Phosphorylation changes in mouse embryonic fibroblasts treated with adenine

Immortalised PER2::luciferase mouse embryonic fibroblasts were exposed to 0.5 mM adenine or vehicle. Phosphopeptides were then enriched and quantified by label-free mass spectrometry. Adenine in excess is toxic to cells. It was previously shown to inhibit one-carbon metabolism and methylation, and this study suggests it also weakly inhibits JNK kinases.

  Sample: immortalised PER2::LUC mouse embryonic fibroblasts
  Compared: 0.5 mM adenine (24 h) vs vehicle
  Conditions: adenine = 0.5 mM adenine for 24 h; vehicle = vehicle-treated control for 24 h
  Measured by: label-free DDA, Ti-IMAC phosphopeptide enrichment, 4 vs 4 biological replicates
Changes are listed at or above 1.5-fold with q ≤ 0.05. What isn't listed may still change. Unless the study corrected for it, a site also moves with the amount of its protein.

Of 1918 phosphorylation sites compared, 3 were higher and 2 lower in “adenine” than in “vehicle”.

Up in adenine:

| symbol | site | protein id | fold |
| --- | --- | --- | --- |
| Nfix | S361 | P70257 | 2.9-fold |
| Rbm15b | S263 | Q6PHZ5 | 2.4-fold |
| Rab7a | S72 | P51150 | 2.2-fold |

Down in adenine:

| gene | site | protein id | fold |
| --- | --- | --- | --- |
| H1-0 | S92 | P10922 | 3.6-fold |
| Fn1 | S285 | P11276 | 2.9-fold |

Phosphorylation of fibronectin S285 and histone H1.0 S92 falls, while Nfix S361, Rbm15b S263 and Rab7a S72 rise. Because adenine also disturbs methylation, these changes need not all act through JNK. The four replicates per group are separate dishes of a single immortalised cell line, not independent animals.